# PA2820 (Uncharacterized protein) in Pseudomonas aeruginosa

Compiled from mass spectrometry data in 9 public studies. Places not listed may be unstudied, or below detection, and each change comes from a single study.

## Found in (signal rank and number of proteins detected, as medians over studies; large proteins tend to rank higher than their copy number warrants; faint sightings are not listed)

cultured cells	#1300 of 3100 (6 studies, 1200 to 1900)
cultured cells (Pseudomonas aeruginosa with Pseudomonas phage WCHPA-P1)	#1500 of 3400 (1 study)
cultured cells (Pseudomonas aeruginosa with Pseudomonas phage phiKZ)	#1500 of 3000 (2 studies, 1300 to 1700)

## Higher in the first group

carbenicillin (4 h) vs untreated 4 h control [Pseudomonas aeruginosa clinical isolate LESB58 grown in cation-adjusted Mueller-Hinton broth]: 2.1x (n=4)

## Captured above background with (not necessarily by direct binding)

heme probe IW39 vs DMSO, cells grown in LB medium [probe-labelled, biotin-enriched proteins from Pseudomonas aeruginosa PAO1 cells]: 3.8x (n=4)
heme probe IW39 vs DMSO, cells grown in minimal medium [probe-labelled, biotin-enriched proteins from Pseudomonas aeruginosa PAO1 cells]: 3.6x (n=4)
heme probe IW28 vs DMSO [probe-labelled, biotin-enriched proteins from Pseudomonas aeruginosa PAO1 cells]: 2.2x (n=4)